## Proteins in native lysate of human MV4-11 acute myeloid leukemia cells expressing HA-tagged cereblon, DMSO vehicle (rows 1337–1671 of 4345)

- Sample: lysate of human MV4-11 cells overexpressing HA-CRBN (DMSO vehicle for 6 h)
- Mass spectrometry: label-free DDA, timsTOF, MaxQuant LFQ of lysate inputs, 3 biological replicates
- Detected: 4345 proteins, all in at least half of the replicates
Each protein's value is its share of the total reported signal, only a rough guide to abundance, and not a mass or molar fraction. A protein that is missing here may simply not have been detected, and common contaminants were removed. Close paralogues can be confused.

1337. TMED3 [Q9Y3Q3] | 0.014%
1338. CKS2 [P33552] | 0.014%
1339. NOSIP [Q9Y314] | 0.014%
1340. DYNC1LI1 [Q9Y6G9] | 0.014%
1341. OSTF1 [Q92882] | 0.014%
1342. ITGB1 [P05556] | 0.014%
1343. PRPS2 [P11908] | 0.014%
1344. SMC1A [Q14683] | 0.014%
1345. GOLPH3 [Q9H4A6] | 0.014%
1346. NCF4 [Q15080] | 0.014%
1347. EPB41L2 [O43491] | 0.014%
1348. TMSB4X [P62328] | 0.014%
1349. AP3B1 [O00203] | 0.014%
1350. CIAO1 [O76071] | 0.014%
1351. DCXR [Q7Z4W1] | 0.014%
1352. AASDHPPT [Q9NRN7] | 0.014%
1353. MSH2 [P43246] | 0.014%
1354. SPC24 [Q8NBT2] | 0.014%
1355. APEH [P13798] | 0.014%
1356. COPG2 [Q9UBF2] | 0.014%
1357. GLS [O94925] | 0.014%
1358. TERF2IP [Q9NYB0] | 0.014%
1359. LSM4 [Q9Y4Z0] | 0.014%
1360. NUFIP2 [Q7Z417] | 0.014%
1361. DHFR [P00374] | 0.014%
1362. BRD4 [O60885] | 0.014%
1363. AP2S1 [P53680] | 0.014%
1364. HSPA14 [Q0VDF9] | 0.014%
1365. MAGT1 [Q9H0U3] | 0.014%
1366. NSDHL [Q15738] | 0.014%
1367. GSS [P48637] | 0.014%
1368. MICOS10 [Q5TGZ0] | 0.014%, found in 2 of 3
1369. TPD52L2 [O43399] | 0.014%
1370. EHD1 [Q9H4M9] | 0.014%
1371. TMEM43 [Q9BTV4] | 0.014%
1372. RFC5 [P40937] | 0.014%
1373. SKIC8 [Q9GZS3] | 0.014%
1374. STAT1 [P42224] | 0.014%
1375. RAB35 [Q15286] | 0.014%
1376. POLD1 [P28340] | 0.014%
1377. UBE2S [Q16763] | 0.014%
1378. IST1 [P53990] | 0.014%
1379. NOC2L [Q9Y3T9] | 0.014%
1380. ALG5 [Q9Y673] | 0.014%
1381. CLPTM1 [O96005] | 0.014%
1382. ROMO1 [P60602] | 0.014%
1383. EPB41L3 [Q9Y2J2] | 0.013%
1384. SERPINB1 [P30740] | 0.013%
1385. LSM7 [Q9UK45] | 0.013%
1386. MAT2B [Q9NZL9] | 0.013%
1387. RPL36A [P83881] | 0.013%
1388. CISD1 [Q9NZ45] | 0.013%
1389. IL7 [P13232] | 0.013%
1390. RFC4 [P35249] | 0.013%
1391. MCFD2 [Q8NI22] | 0.013%
1392. CNP [P09543] | 0.013%
1393. ATG3 [Q9NT62] | 0.013%
1394. NDUFB4 [O95168] | 0.013%
1395. UBE2C [O00762] | 0.013%
1396. PDS5A [Q29RF7] | 0.013%
1397. NOP10 [Q9NPE3] | 0.013%
1398. RAP1A [P62834] | 0.013%
1399. SEH1L [Q96EE3] | 0.013%
1400. TRIP13 [Q15645] | 0.013%
1401. NCAPG [Q9BPX3] | 0.013%
1402. GTF2F2 [P13984] | 0.013%
1403. PRKACG [P22612] | 0.013%
1404. TIAL1 [Q01085] | 0.013%
1405. SUCLA2 [Q9P2R7] | 0.013%
1406. KGD4 [P82909] | 0.013%
1407. NDUFS2 [O75306] | 0.013%
1408. UHRF1 [Q96T88] | 0.013%
1409. OXA1L [Q15070] | 0.013%
1410. CAD [P27708] | 0.013%
1411. DYNC1I1 [O14576] | 0.013%, found in 2 of 3
1412. YKT6 [O15498] | 0.013%
1413. AZU1 [P20160] | 0.013%
1414. YME1L1 [Q96TA2] | 0.013%
1415. HK2 [P52789] | 0.013%
1416. NOP14 [P78316] | 0.013%
1417. LIMD2 [Q9BT23] | 0.013%
1418. GCDH [Q92947] | 0.013%
1419. DIABLO [Q9NR28] | 0.013%
1420. ITGA5 [P08648] | 0.013%
1421. GTF2F1 [P35269] | 0.013%
1422. NDUFB5 [O43674] | 0.013%
1423. TP53RK [Q96S44] | 0.013%
1424. ARHGEF1 [Q92888] | 0.013%
1425. STK26 [Q9P289] | 0.013%
1426. ARHGEF2 [Q92974] | 0.013%
1427. SEPTIN11 [Q9NVA2] | 0.013%
1428. NOP2 [P46087] | 0.013%
1429. PTDSS1 [P48651] | 0.013%
1430. EIF4EBP1 [Q13541] | 0.013%
1431. ISOC2 [Q96AB3] | 0.013%
1432. THOP1 [P52888] | 0.013%
1433. HLA-DRA [P01903] | 0.013%
1434. SMC4 [Q9NTJ3] | 0.013%
1435. IPO9 [Q96P70] | 0.013%
1436. CWC15 [Q9P013] | 0.013%
1437. GAR1 [Q9NY12] | 0.013%
1438. PSMD5 [Q16401] | 0.013%
1439. VBP1 [P61758] | 0.013%
1440. MTHFD2 [P13995] | 0.013%
1441. ALDH9A1 [P49189] | 0.013%
1442. AP3D1 [O14617] | 0.013%
1443. NOC4L [Q9BVI4] | 0.013%
1444. ZRANB2 [O95218] | 0.013%
1445. STX7 [O15400] | 0.013%
1446. RBM42 [Q9BTD8] | 0.013%
1447. ARF5 [P84085] | 0.013%
1448. EIF4E2 [O60573] | 0.013%
1449. GADD45GIP1 [Q8TAE8] | 0.013%
1450. NDUFA6 [P56556] | 0.013%
1451. CSNK2A2 [P19784] | 0.013%
1452. PBK [Q96KB5] | 0.013%
1453. CHURC1 [Q8WUH1] | 0.013%
1454. SAMM50 [Q9Y512] | 0.013%
1455. RB1 [P06400] | 0.013%
1456. UNC13D [Q70J99] | 0.013%
1457. OPA1 [O60313] | 0.013%
1458. RECQL [P46063] | 0.013%
1459. ACAA2 [P42765] | 0.013%
1460. PURA [Q00577] | 0.013%
1461. SMARCE1 [Q969G3] | 0.013%
1462. SFXN3 [Q9BWM7] | 0.013%
1463. NUP37 [Q8NFH4] | 0.013%
1464. GATAD2A [Q86YP4] | 0.013%
1465. USP4 [Q13107] | 0.013%, found in 2 of 3
1466. SLC16A1 [P53985] | 0.013%
1467. SEPTIN9 [Q9UHD8] | 0.012%
1468. MTX1 [Q13505] | 0.012%
1469. CHMP5 [Q9NZZ3] | 0.012%
1470. DNAJC3 [Q13217] | 0.012%
1471. SH3BP1 [Q9Y3L3] | 0.012%
1472. PICALM [Q13492] | 0.012%
1473. CHRAC1 [Q9NRG0] | 0.012%
1474. COPS2 [P61201] | 0.012%
1475. POLE3 [Q9NRF9] | 0.012%
1476. MRPL49 [Q13405] | 0.012%
1477. MAD2L1 [Q13257] | 0.012%
1478. TRNT1 [Q96Q11] | 0.012%
1479. TSPO [P30536] | 0.012%, found in 2 of 3
1480. MEMO1 [Q9Y316] | 0.012%
1481. SNRNP27 [Q8WVK2] | 0.012%
1482. TSR1 [Q2NL82] | 0.012%
1483. PDXDC1 [Q6P996] | 0.012%
1484. TMEM109 [Q9BVC6] | 0.012%
1485. NDUFB9 [Q9Y6M9] | 0.012%
1486. RBM4 [Q9BWF3] | 0.012%
1487. RAB3D [O95716] | 0.012%
1488. SNRNP40 [Q96DI7] | 0.012%
1489. COPS6 [Q7L5N1] | 0.012%
1490. NDUFS5 [O43920] | 0.012%
1491. EXOSC4 [Q9NPD3] | 0.012%
1492. PYM1 [Q9BRP8] | 0.012%
1493. VPS26B [Q4G0F5] | 0.012%
1494. AK6 [Q9Y3D8] | 0.012%
1495. PEA15 [Q15121] | 0.012%
1496. TRIM16 [O95361] | 0.012%
1497. ZC3H4 [Q9UPT8] | 0.012%
1498. PPAN [Q9NQ55] | 0.012%
1499. ABI1 [Q8IZP0] | 0.012%
1500. TXNL4A [P83876] | 0.012%
1501. VMA21 [Q3ZAQ7] | 0.012%
1502. SNX6 [Q9UNH7] | 0.012%
1503. IDH3A [P50213] | 0.012%
1504. RAB34 [Q9BZG1] | 0.012%
1505. KIF5B [P33176] | 0.012%
1506. DDX18 [Q9NVP1] | 0.012%
1507. ERO1A [Q96HE7] | 0.012%
1508. PRKCD [Q05655] | 0.012%
1509. PCYOX1 [Q9UHG3] | 0.012%
1510. ASF1B [Q9NVP2] | 0.012%
1511. MTREX [P42285] | 0.012%
1512. PRRC2A [P48634] | 0.012%
1513. ARL1 [P40616] | 0.012%
1514. RBM15 [Q96T37] | 0.012%
1515. USO1 [O60763] | 0.012%
1516. PGRMC1 [O00264] | 0.012%
1517. FUBP3 [Q96I24] | 0.012%
1518. DLAT [P10515] | 0.012%
1519. SLTM [Q9NWH9] | 0.012%
1520. SMARCA5 [O60264] | 0.012%
1521. DCK [P27707] | 0.012%
1522. KTN1 [Q86UP2] | 0.012%
1523. PGAM5 [Q96HS1] | 0.012%
1524. GYG1 [P46976] | 0.012%
1525. RFC3 [P40938] | 0.012%
1526. MPST [P25325] | 0.012%
1527. MRPL57 [Q9BQC6] | 0.012%
1528. ENY2 [Q9NPA8] | 0.012%
1529. ZNF207 [O43670] | 0.012%
1530. STXBP2 [Q15833] | 0.012%
1531. EIF4A2 [Q14240] | 0.012%
1532. SUPT6H [Q7KZ85] | 0.012%
1533. MYCBP [Q99417] | 0.012%
1534. CIAPIN1 [Q6FI81] | 0.012%
1535. SLC25A10 [Q9UBX3] | 0.012%
1536. EIF1B [O60739] | 0.012%
1537. RER1 [O15258] | 0.012%
1538. NUP54 [Q7Z3B4] | 0.012%
1539. NELFA [Q9H3P2] | 0.012%
1540. ECHDC1 [Q9NTX5] | 0.012%
1541. RPE [Q96AT9] | 0.011%
1542. ZFR [Q96KR1] | 0.011%
1543. SACM1L [Q9NTJ5] | 0.011%
1544. GNL2 [Q13823] | 0.011%
1545. RBM12 [Q9NTZ6] | 0.011%
1546. XPO7 [Q9UIA9] | 0.011%
1547. SEC23B [Q15437] | 0.011%
1548. NDUFB6 [O95139] | 0.011%
1549. PARVG [Q9HBI0] | 0.011%
1550. CZIB [Q9NWV4] | 0.011%
1551. TYMS [P04818] | 0.011%
1552. SYMPK [Q92797] | 0.011%
1553. SNX17 [Q15036] | 0.011%
1554. EXOSC1 [Q9Y3B2] | 0.011%
1555. COPS4 [Q9BT78] | 0.011%
1556. CUL3 [Q13618] | 0.011%
1557. GOT1 [P17174] | 0.011%
1558. ARSB [P15848] | 0.011%
1559. DCUN1D1 [Q96GG9] | 0.011%
1560. USP10 [Q14694] | 0.011%
1561. RO60 [P10155] | 0.011%
1562. BCL2L13 [Q9BXK5] | 0.011%
1563. MTOR [P42345] | 0.011%
1564. ASH2L [Q9UBL3] | 0.011%
1565. MCMBP [Q9BTE3] | 0.011%
1566. SCAMP4 [Q969E2] | 0.011%
1567. PPP1R8 [Q12972] | 0.011%
1568. FMNL1 [O95466] | 0.011%
1569. MRPL11 [Q9Y3B7] | 0.011%
1570. CTU2 [Q2VPK5] | 0.011%, found in 2 of 3
1571. NTMT1 [Q9BV86] | 0.011%
1572. H2AX/H2AC1/H2AC21 [P16104] | 0.011%
1573. HVCN1 [Q96D96] | 0.011%
1574. SQSTM1 [Q13501] | 0.011%
1575. MRPL54 [Q6P161] | 0.011%
1576. SEC31A [O94979] | 0.011%
1577. SRPRA [P08240] | 0.011%
1578. APOBEC3C [Q9NRW3] | 0.011%
1579. BAG2 [O95816] | 0.011%
1580. DOCK2 [Q92608] | 0.011%
1581. GCLM [P48507] | 0.011%
1582. GPX1 [P07203] | 0.011%
1583. PPP6R1 [Q9UPN7] | 0.011%
1584. SIGMAR1 [Q99720] | 0.011%
1585. PRKACA [P17612] | 0.011%
1586. DIS3 [Q9Y2L1] | 0.011%
1587. NDUFA11 [Q86Y39] | 0.011%
1588. PDCL3 [Q9H2J4] | 0.011%
1589. AUP1 [Q9Y679] | 0.011%
1590. XPOT [O43592] | 0.011%
1591. EXOSC2 [Q13868] | 0.011%
1592. SLC7A1 [P30825] | 0.011%
1593. RPIA [P49247] | 0.011%
1594. FAF2 [Q96CS3] | 0.011%
1595. MEPCE [Q7L2J0] | 0.011%
1596. CHERP [Q8IWX8] | 0.011%
1597. RANBP3 [Q9H6Z4] | 0.011%
1598. CASP3 [P42574] | 0.011%
1599. COX6C [P09669] | 0.011%
1600. SMARCC1 [Q92922] | 0.011%
1601. CKAP5 [Q14008] | 0.011%
1602. CERS2 [Q96G23] | 0.011%
1603. PTPRC [P08575] | 0.011%
1604. PPP5C [P53041] | 0.011%
1605. SEC16A [O15027] | 0.011%
1606. IKBKG [Q9Y6K9] | 0.011%
1607. BLMH [Q13867] | 0.011%
1608. CD36 [P16671] | 0.011%
1609. CST3 [P01034] | 0.011%
1610. NDUFB8 [O95169] | 0.011%
1611. ALDH1B1 [P30837] | 0.011%
1612. STT3B [Q8TCJ2] | 0.011%
1613. AKR1C3 [P42330] | 0.011%
1614. CTBP1 [Q13363] | 0.011%
1615. RAP1GDS1 [P52306] | 0.011%
1616. TICAM2/TMED7 [Q86XR7] | 0.011%
1617. RRS1 [Q15050] | 0.011%
1618. GNG5 [P63218] | 0.011%
1619. NRDC [O43847] | 0.011%
1620. CLTCL1 [P53675] | 0.011%, found in 2 of 3
1621. CLUH [O75153] | 0.011%
1622. HDHD5 [Q9BXW7] | 0.011%
1623. CDK11B/CDK11A [P21127] | 0.011%
1624. BUD31 [P41223] | 0.011%
1625. SMARCC2 [Q8TAQ2] | 0.011%
1626. NDUFA12 [Q9UI09] | 0.011%
1627. IDI1 [Q13907] | 0.011%
1628. MICOS13 [Q5XKP0] | 0.011%
1629. ACTR1B [P42025] | 0.011%
1630. TSNAX [Q99598] | 0.011%
1631. DENR [O43583] | 0.011%
1632. MESD [Q14696] | 0.011%
1633. ERLIN2 [O94905] | 0.011%
1634. MIX23 [Q4VC31] | 0.011%
1635. TMEM14C [Q9P0S9] | 0.011%
1636. SYNGR2 [O43760] | 0.011%
1637. PMPCA [Q10713] | 0.011%
1638. ELOVL5 [Q9NYP7] | 0.011%
1639. DHCR24 [Q15392] | 0.011%
1640. QKI [Q96PU8] | 0.011%
1641. MAD1L1 [Q9Y6D9] | 0.011%
1642. HSDL2 [Q6YN16] | 0.011%
1643. NIPSNAP1 [Q9BPW8] | 0.011%
1644. UBXN4 [Q92575] | 0.011%
1645. PRPF4 [O43172] | 0.011%
1646. XPNPEP1 [Q9NQW7] | 0.011%
1647. EMC7 [Q9NPA0] | 0.011%
1648. NDUFS6 [O75380] | 0.011%
1649. DDRGK1 [Q96HY6] | 0.011%
1650. DHODH [Q02127] | 0.011%
1651. ELF1 [P32519] | 0.011%
1652. COPS3 [Q9UNS2] | 0.011%
1653. DTD1 [Q8TEA8] | 0.011%
1654. RMDN1 [Q96DB5] | 0.011%
1655. NUP153 [P49790] | 0.01%
1656. TMEM165 [Q9HC07] | 0.01%
1657. ELAC2 [Q9BQ52] | 0.01%
1658. COA4 [Q9NYJ1] | 0.01%
1659. NUP205 [Q92621] | 0.01%
1660. CLPTM1L [Q96KA5] | 0.01%
1661. RHEB [Q15382] | 0.01%
1662. TMED4 [Q7Z7H5] | 0.01%
1663. IMPA1 [P29218] | 0.01%
1664. DNAJA3 [Q96EY1] | 0.01%
1665. RALB [P11234] | 0.01%
1666. PES1 [O00541] | 0.01%
1667. BOP1 [Q14137] | 0.01%
1668. NOP16 [Q9Y3C1] | 0.01%
1669. C11orf98 [E9PRG8] | 0.01%
1670. PRKAR2A [P13861] | 0.01%
1671. UFC1 [Q9Y3C8] | 0.01%